Title: Chlorocebus sabaeus NUP93, Nuclear pore complex protein Nup93

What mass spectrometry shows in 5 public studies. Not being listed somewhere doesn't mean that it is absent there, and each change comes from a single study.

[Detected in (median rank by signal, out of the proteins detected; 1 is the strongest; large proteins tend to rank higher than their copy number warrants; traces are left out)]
* Vero E6 cells  #380 of 5100 (2 studies, 300 to 460)
* Vero E6 cells (Chlorocebus sabaeus with Severe acute respiratory syndrome coronavirus 2)  #640 of 4300 (4 studies, 300 to 910)
* COS-7 cells  #1100 of 7900 (1 study)